**S100a6 Protein S100-A6 in Mus musculus (entries 1 to 211 of 423)**

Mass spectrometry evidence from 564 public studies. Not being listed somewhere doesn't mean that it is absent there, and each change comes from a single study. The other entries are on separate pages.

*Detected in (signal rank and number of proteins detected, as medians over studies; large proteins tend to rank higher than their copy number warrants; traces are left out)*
- pancreatic cancer cells | no. 2 of 7100 (1 study)
- renal proximal tubule cells | no. 3 of 2000 (1 study)
- RIL-175 cells | no. 6 of 1900 (1 study)
- Hepa 1-6 cells | no. 12 of 6100 (2 studies, 4 to 20)
- MEF cells | no. 18 of 5100 (1 study)
- CLU177 cells | no. 19 of 4100 (1 study)
- mast cells | no. 28 of 6600 (1 study)
- distal colon | no. 36 of 6000 (1 study)
- granulosa cells | no. 27 of 3200 (1 study)
- gonadal white adipocytes | no. 49 of 7600 (1 study)
- bone marrow-derived macrophages (Mus musculus with Mycobacterium avium) | no. 29 of 2100 (1 study)
- prostate | no. 38 of 3100 (2 studies, 37 to 39)
- C2C12 myoblasts | no. 29 of 1700 (1 study)
- calvarial osteoblasts | no. 49 of 4800 (1 study)
- 3T3-L1 adipocytes | no. 40 of 3000 (1 study)
- NIH-3T3 cells | no. 51 of 4300 (9 studies, middle half 47 to 120)
- AML12 cells | no. 50 of 4100 (3 studies, 7 to 220)
- γδT17 cells | no. 63 of 6100 (1 study)
- Pfa1 cells | no. 55 of 4100 (1 study)
- skin fibroblasts | no. 64 of 5400 (1 study)
- tear fluid | no. 34 of 1300 (2 studies, 17 to 52)
- colonic mucus | no. 38 of 1500 (1 study)
- tenocytes | no. 83 of 6200 (1 study)
- proximal colon | no. 82 of 5900 (1 study)
- embryonic fibroblasts | no. 80 of 4800 (26 studies, middle half 47 to 620)
- pericytes | no. 82 of 5000 (1 study)
- sciatic nerve | no. 94 of 6400 (5 studies, 53 to 320)
- colon enterocytes | no. 46 of 1500 (1 study)
- femur | no. 100 of 6200 (1 study)
- muscle stem cells | no. 97 of 5900 (2 studies, 75 to 120)
- intestinal epithelial cells | no. 110 of 7300 (1 study)
- peritoneal exudate cells | no. 110 of 4700 (1 study)
- cortical projection neurons | no. 61 of 1400 (1 study)
- pelvis | no. 130 of 6100 (1 study)
- forearm bone | no. 130 of 6400 (1 study)
- colon | no. 98 of 3400 (11 studies, middle half 82 to 750)
- small cell lung cancer cells | no. 140 of 5700 (1 study)
- aorta | no. 96 of 2800 (6 studies, 24 to 1400)
- bEnd.3 cells | no. 130 of 5300 (2 studies, 100 to 170)
- primary myoblasts | no. 130 of 5000 (2 studies, 75 to 190)
- LM3 cells | no. 150 of 5800 (1 study)
- mammary tumor cells | no. 100 of 2800 (2 studies, 44 to 160)
- visceral adipose tissue | no. 160 of 6300 (2 studies, 46 to 270)
- dorsal root ganglion | no. 180 of 7900 (3 studies, 140 to 2600)
- skin | no. 120 of 2700 (3 studies, 24 to 380)
- RAW264.7 cells | no. 140 of 3800 (6 studies, 53 to 2000)
- subcutaneous adipose tissue | no. 180 of 6200 (2 studies, 39 to 320)
- calvaria | no. 160 of 4600 (1 study)
- stomach | no. 220 of 7700 (3 studies, 59 to 3700)
- colon absorptive progenitor cells | no. 110 of 1600 (1 study)
- colon epithelial cells | no. 180 of 4700 (5 studies, 54 to 1700)
- urinary catheter (Mus musculus with Enterococcus faecalis) | no. 32 of 140 (1 study)
- preosteoclasts | no. 220 of 5600 (1 study)
- intestinal organoids | no. 210 of 4600 (3 studies, 110 to 1200)
- colon secretory progenitor cells | no. 110 of 1100 (1 study)
- circle of Willis | no. 200 of 4000 (1 study)
- monocytic MDSCs | no. 140 of 1900 (1 study)
- intestine | no. 260 of 6000 (4 studies, 72 to 1100)
- Hoxb8-derived neutrophils | no. 210 of 3900 (1 study)
- fibroblasts | no. 270 of 6400 (2 studies, 18 to 530)
- trachea | no. 120 of 1300 (1 study)
- cortico-hippocampal neurons | no. 220 of 3800 (1 study)
- epididymal white adipose tissue | no. 250 of 4800 (5 studies, 47 to 1200)
- BMA3.1A7 cells | no. 270 of 5500 (1 study)
- spinal cord macrophages | no. 340 of 8400 (1 study)
- Pfa1 embryonic fibroblasts | no. 160 of 1900 (1 study)
- jejunum | no. 280 of 5400 (3 studies, 200 to 430)
- cecum | no. 250 of 4200 (1 study)
- peripheral nerve | no. 210 of 2900 (1 study)
- BV-2 cells | no. 310 of 6000 (3 studies, 270 to 1200)
- bone marrow neutrophils | no. 260 of 4000 (3 studies, 150 to 1100)
- subcutaneous white adipose tissue | no. 320 of 6100 (3 studies, 91 to 3900)
- bone marrow | no. 210 of 2500 (3 studies, 140 to 280)
- bone marrow monocytes | no. 270 of 4100 (1 study)
- paw skin | no. 350 of 6900 (2 studies, 290 to 420)
- macrophages | no. 320 of 5500 (2 studies, 210 to 420)
- C2C12 cells | no. 340 of 6100 (2 studies, 10 to 680)
- lung neutrophils | no. 270 of 3800 (1 study)
- bone marrow-derived macrophages | no. 270 of 3600 (11 studies, middle half 100 to 510)
- astrocytes | no. 380 of 6800 (2 studies, 270 to 480)
- colon (Mus musculus with Citrobacter rodentium) | no. 310 of 4700 (1 study)
- myeloid-derived suppressor cells | no. 87 of 340 (1 study)
- lung | no. 340 of 5000 (21 studies, middle half 87 to 1100)
- cytotoxic T cells | no. 400 of 6600 (5 studies, 140 to 990)
- superior mesenteric artery | no. 260 of 2400 (1 study)
- colon tuft cells | no. 150 of 830 (1 study)
- Neuro-2a cells | no. 390 of 5200 (4 studies, 250 to 4500)
- ileum | no. 330 of 3600 (2 studies, 310 to 350)
- colon crypt stem cells | no. 220 of 1600 (1 study)
- right ventricle | no. 390 of 4900 (3 studies, 370 to 970)
- nucleus pulposus | no. 370 of 4300 (1 study)
- CD8+ T cells | no. 480 of 6700 (10 studies, middle half 100 to 1900)
- lens fiber cells | no. 290 of 2300 (1 study)
- saliva | no. 320 of 2700 (1 study)
- spleen | no. 500 of 6800 (10 studies, middle half 280 to 860)
- E0771 cells | no. 470 of 6000 (1 study)
- cortical astrocytes | no. 500 of 6500 (1 study)
- soleus muscle | no. 370 of 3500 (8 studies, middle half 290 to 570)
- gastrocnemius muscle | no. 380 of 3400 (5 studies, 210 to 1400)
- forepaw | no. 390 of 3500 (1 study)
- bone marrow-derived dendritic cells | no. 360 of 2900 (2 studies, 280 to 440)
- ovary | no. 580 of 6900 (2 studies, 260 to 910)
- CT26 cells | no. 330 of 2100 (1 study)
- oral lavage | no. 100 of 200 (1 study)
- bronchoalveolar lavage fluid | no. 190 of 690 (4 studies, 56 to 1100)
- MPC3 cells | no. 370 of 2500 (1 study)
- flexor digitorum brevis muscle | no. 310 of 1700 (1 study)
- left atrium | no. 570 of 5500 (1 study)
- CD4+ T cells | no. 630 of 6600 (8 studies, middle half 360 to 1500)
- rectus femoris muscle | no. 400 of 2700 (1 study)
- quadriceps muscle | no. 440 of 3100 (3 studies, 370 to 1100)
- iKras PDAC cells | no. 570 of 5100 (1 study)
- T cells | no. 650 of 6800 (2 studies, 370 to 940)
- hematopoietic progenitor cells | no. 650 of 6600 (1 study)
- back skin dermis | no. 350 of 1900 (1 study)
- GT1-7 cells | no. 530 of 4200 (1 study)
- osteoclasts | no. 480 of 3400 (1 study)
- natural killer cells | no. 560 of 4600 (2 studies, 56 to 1100)
- ascites | no. 320 of 1500 (2 studies, 280 to 360)
- lung tumor-derived cells | no. 400 of 2000 (1 study)
- kidney medullary cells | no. 600 of 4200 (1 study)
- skeletal muscle | no. 560 of 3500 (12 studies, middle half 360 to 840)
- ear dermis | no. 420 of 2000 (1 study)
- pancreas | no. 840 of 7400 (2 studies, 600 to 1100)
- bone marrow-derived dendritic cells (Mus musculus with Murine coronavirus) | no. 500 of 2600 (1 study)
- synovial fluid | no. 440 of 2000 (1 study)
- MC3T3 cells | no. 220 of 480 (1 study)
- pancreatic ductal adenocarcinoma xenograft (Homo sapiens with Mus musculus) | no. 530 of 2800 (1 study)
- kidney abscess (Mus musculus with Staphylococcus aureus) | no. 470 of 2100 (1 study)
- Paneth cells | no. 700 of 4600 (1 study)
- intestinal dendritic cells | no. 250 of 580 (1 study)
- AML cells | no. 790 of 5600 (1 study)
- spinal cord | no. 620 of 3400 (4 studies, 310 to 1600)
- aortic arch | no. 480 of 1900 (2 studies, 73 to 880)
- B cells | no. 630 of 3400 (1 study)
- adipose tissue | no. 870 of 6500 (1 study)
- right atrium | no. 800 of 5500 (1 study)
- pancreatic epithelial cells | no. 800 of 5400 (1 study)
- Paneth cells (Mus musculus with Salmonella enterica) | no. 740 of 4600 (1 study)
- bone marrow myeloid cells | no. 200 of 300 (1 study)
- immortalized bone marrow-derived macrophages | no. 710 of 3900 (4 studies, 290 to 1800)
- blood plasma | no. 390 of 1200 (4 studies, 310 to 580)
- kidney glomerulus | no. 1100 of 8800 (1 study)
- KPK cells | no. 700 of 3700 (1 study)
- amniotic fluid | no. 270 of 530 (1 study)
- seminal vesicle | no. 280 of 560 (1 study)
- left ventricle | no. 820 of 4900 (4 studies, 430 to 1500)
- ileum (Mus musculus with Schistosoma mansoni) | no. 390 of 1100 (1 study)
- C2C12 myotubes | no. 720 of 3700 (4 studies, 5 to 1500)
- cecal contents (microbial community with Mus musculus) | no. 520 of 1800 (1 study)
- periodontal ligament | no. 280 of 500 (1 study)
- blood myeloid cells | no. 980 of 6000 (1 study)
- pancreatic cancer organoids | no. 920 of 5100 (1 study)
- lung fibroblasts | no. 1100 of 7100 (1 study)
- extensor digitorum longus muscle | no. 770 of 3400 (2 studies, 770 to 780)
- cerebrospinal fluid | no. 570 of 1800 (3 studies, 340 to 930)
- gonadal white adipose tissue | no. 430 of 1000 (1 study)
- oocytes | no. 620 of 2000 (3 studies, 180 to 900)
- heart | no. 810 of 3400 (25 studies, middle half 650 to 1200)
- peritoneal mast cells | no. 970 of 4700 (1 study)
- tibialis anterior muscle | no. 610 of 1800 (2 studies, 450 to 770)
- brown adipose tissue | no. 990 of 4600 (7 studies, 240 to 2200)
- thymus | no. 1300 of 7900 (2 studies, 590 to 2000)
- bone marrow inflammatory monocytes | no. 1200 of 6700 (1 study)
- lung tumor | no. 1000 of 5000 (2 studies, 300 to 1800)
- sublingual gland | no. 910 of 3900 (1 study)
- suprachiasmatic nucleus | no. 570 of 1500 (1 study)
- triceps brachii muscle | no. 670 of 2000 (1 study)
- skeletal muscle fibers | no. 650 of 1800 (1 study)
- pancreatic islets | no. 1200 of 5900 (3 studies, 1200 to 2800)
- Hoxb8-FL cells | no. 800 of 2600 (1 study)
- intestinal crypts | no. 1100 of 3800 (2 studies, 980 to 1100)
- kidney | no. 1200 of 5100 (17 studies, middle half 1000 to 2000)
- LLC cells | no. 1300 of 5500 (1 study)
- cardiomyocytes | no. 1300 of 5500 (1 study)
- embryonic stem cells | no. 1300 of 5300 (12 studies, middle half 1100 to 2900)
- diaphragm | no. 1400 of 6100 (1 study)
- Th2 cells | no. 1500 of 7100 (1 study)
- NCU10K cells | no. 1100 of 3600 (1 study)
- MH22a cells | no. 1500 of 6300 (1 study)
- testis | no. 1500 of 5500 (8 studies, middle half 970 to 2400)
- back skin | no. 1200 of 3600 (1 study)
- B16-F10 cells | no. 1700 of 7400 (1 study)
- submandibular gland | no. 1300 of 3900 (1 study)
- lens | no. 1200 of 3100 (2 studies, 520 to 1800)
- colon epithelium (Mus musculus with Citrobacter rodentium) | no. 1700 of 6300 (1 study)
- muscle | no. 1200 of 3500 (2 studies, 960 to 1500)
- posterior presomitic mesoderm | no. 1800 of 7400 (1 study)
- corpus callosum | no. 1400 of 4500 (1 study)
- urine | no. 980 of 2000 (1 study)
- thoracic aorta | no. 1900 of 7900 (1 study)
- heart left ventricle | no. 1500 of 4600 (4 studies, 1200 to 2000)
- reprogrammed hepatocytes | no. 1400 of 3800 (1 study)
- lymph node fibroblastic reticular cells | no. 1200 of 2800 (1 study)
- mIMCD-3 cells | no. 1600 of 5100 (2 studies, 1200 to 2000)
- cortical cultures (Mus musculus with Human alphaherpesvirus 1) | no. 1500 of 4100 (1 study)
- abscess interface (Mus musculus with Staphylococcus aureus) | no. 1100 of 2200 (1 study)
- microglia | no. 1700 of 5200 (7 studies, 930 to 3600)
- lung adenocarcinoma cells | no. 1800 of 5500 (1 study)
- glomerular endothelial cells | no. 1500 of 4000 (1 study)
- cultured microglia | no. 2100 of 7000 (1 study)
- spleen T cells | no. 1400 of 3300 (1 study)
- immortalized macrophages | no. 1500 of 3400 (2 studies, 1200 to 1800)
- kidney tubules | no. 1900 of 5600 (1 study)
- NSC-34 cells | no. 2000 of 6300 (1 study)
- KP-1 cells | no. 1600 of 3600 (1 study)
- cortical cultures | no. 1700 of 4200 (1 study)
- blood basophils | no. 1600 of 3700 (1 study)
- tendon | no. 1500 of 3000 (2 studies, 1200 to 1700)
- J774A.1 cells | no. 2100 of 5900 (1 study)
- small intestine epithelium | no. 1800 of 4200 (2 studies, 1100 to 2600)